== t-SNARE coiled-coil homology domain-containing protein (STX2) in Cavia porcellus ==

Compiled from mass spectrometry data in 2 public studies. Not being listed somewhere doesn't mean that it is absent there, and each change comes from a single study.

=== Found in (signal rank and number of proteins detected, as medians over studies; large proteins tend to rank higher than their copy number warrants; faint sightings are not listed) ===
• choroid [#3000 of 6700 (1 study)]
• sclera [#3800 of 6100 (1 study)]

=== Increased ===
• aortic constriction plus isoproterenol heart failure vs sham control — left ventricle free wall of guinea pig hearts — 1.6-fold (n=4)